**Danio rerio ldb3b (LIM domain-binding 3b)**

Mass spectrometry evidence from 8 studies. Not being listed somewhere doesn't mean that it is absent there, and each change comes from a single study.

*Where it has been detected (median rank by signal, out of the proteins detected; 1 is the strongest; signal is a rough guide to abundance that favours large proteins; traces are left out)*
  ventricle: no. 140 of 5000 (1 study)
  larval trunk: no. 190 of 5700 (1 study)
  atrium: no. 240 of 5300 (1 study)
  embryo: no. 350 of 7700 (1 study)
  heart atrium: no. 240 of 830 (1 study)
  heart: no. 380 of 1200 (1 study)
  larva: no. 630 of 1300 (1 study)

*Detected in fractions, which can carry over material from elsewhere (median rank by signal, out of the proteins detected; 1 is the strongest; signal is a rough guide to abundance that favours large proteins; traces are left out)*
  skeletal muscle, mitochondria: no. 60 of 1100 (1 study)

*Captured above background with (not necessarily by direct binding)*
  AHA-labeled (4 mM, 48 h) vs unlabeled control — BONCAT (DBCO-agarose click) pull-downs from whole zebrafish larvae — 4.6x (n=3)